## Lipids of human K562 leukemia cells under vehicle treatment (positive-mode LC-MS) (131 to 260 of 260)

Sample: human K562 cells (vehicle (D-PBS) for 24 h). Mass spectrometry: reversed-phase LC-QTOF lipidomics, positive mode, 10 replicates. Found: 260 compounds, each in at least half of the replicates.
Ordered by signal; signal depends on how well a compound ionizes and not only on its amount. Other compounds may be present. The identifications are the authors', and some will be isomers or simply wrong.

rank,metabolite,found_in
131,TG 54:5,10/10
132,SM 42:3;O2,10/10
133,PC 16:0_9:0;CHO,10/10
134,TG 44:0,10/10
135,PC 38:7,10/10
136,CE 20:4,10/10
137,TG 62:3,10/10
138,TG 56:5,10/10
139,Cer 41:1;O2,10/10
140,Cer 36:1;O2,10/10
141,PC 37:3,10/10
142,TG 48:2,10/10
143,DG 34:0,10/10
144,PC 37:5,10/10
145,PC 42:6,10/10
146,LPC 20:0,10/10
147,TG 56:3,10/10
148,PC 37:4,10/10
149,LPC 14:0,10/10
150,PC 36:6,10/10
151,LPC 20:1,10/10
152,CE 18:2,10/10
153,TG 54:4,10/10
154,TG 64:2,10/10
155,LPC P-18:0 or LPC O-18:1,10/10
156,TG 58:3,10/10
157,TG 56:6,10/10
158,LPC 16:1,10/10
159,TG 51:1,10/10
160,CE 22:6,10/10
161,TG 56:4,10/10
162,TG 49:1,10/10
163,DG 36:1,10/10
164,TG 55:1,10/10
165,TG 56:7,10/10
166,DG 32:1,10/10
167,PC 42:5,10/10
168,LPC P-16:0 or LPC O-16:1,10/10
169,TG 64:3,10/10
170,TG 51:2,10/10
171,TG 50:3,10/10
172,PC 40:8,10/10
173,TG 62:4,10/10
174,TG 57:1,10/10
175,PC 39:6,10/10
176,TG 42:0,10/10
177,TG 53:1,10/10
178,TG 57:2,10/10
179,LacCer 18:1;O2/24:1,10/10
180,PC P-42:5 or PC O-42:6,10/10
181,TG 52:4,10/10
182,TG 54:6,10/10
183,TG 44:1,10/10
184,DG 34:2,10/10
185,LPC 18:2,10/10
186,TG 59:2,10/10
187,SM 32:2;O2,10/10
188,SM 44:2;O2,10/10
189,Cer 38:1;O2,10/10
190,PC 35:4,10/10
191,PC P-40:3 or PC O-40:4,10/10
192,SM 42:0;O2,10/10
193,TG 46:2,10/10
194,SM 40:0;O2,10/10
195,TG 60:4,10/10
196,CE 16:1,10/10
197,TG 49:2,10/10
198,CE 20:5,10/10
199,PC P-42:4 or PC O-42:5,10/10
200,TG 58:6,10/10
201,PC 39:4,10/10
202,PC 42:10,10/10
203,TG 55:2,10/10
204,TG 42:1,10/10
205,LPE 20:4,10/10
206,TG 54:7,10/10
207,TG 53:3,10/10
208,TG 56:8,10/10
209,DG 36:3,10/10
210,CE 20:3,10/10
211,TG 53:2,10/10
212,SM 43:2;O2,10/10
213,TG 52:5,10/10
214,TG 64:4,10/10
215,PC 37:6,10/10
216,TG 58:4,10/10
217,TG 59:3,10/10
218,TG 46:3,10/10
219,PC P-42:3 or PC O-42:4,10/10
220,CE 18:3,10/10
221,TG 52:6,10/10
222,TG 48:3,10/10
223,TG 50:4,10/10
224,TG 44:2,10/10
225,TG 51:3,10/10
226,LPC 20:4,10/10
227,TG 50:5,10/10
228,TG 58:8,10/10
229,TG 55:3,10/10
230,TG 53:4,10/10
231,PC P-44:4 or PC O-44:5,10/10
232,CAR 12:1,10/10
233,CAR 18:2,10/10
234,TG 51:4,9/10
235,TG 48:4,10/10
236,LPC 22:5,10/10
237,DG 36:4,10/10
238,LPC 20:2,10/10
239,CAR 14:2,10/10
240,TG 53:5,10/10
241,TG 46:4,10/10
242,TG 42:2,10/10
243,LPC 18:3,10/10
244,TG 58:5,10/10
245,TG 58:9,10/10
246,TG 49:3,10/10
247,LPC 22:6,10/10
248,CAR 10:1,9/10
249,LPE 18:2,10/10
250,DG 36:6,10/10
251,SM 30:1;O2,10/10
252,CAR 10:0,9/10
253,TG 54:8,10/10
254,LPC 15:0,8/10
255,TG 56:9,10/10
256,TG 48:5,10/10
257,SM 36:3;O2,7/10
258,LPC 20:5,10/10
259,TG 58:10,10/10
260,LPC 20:3,5/10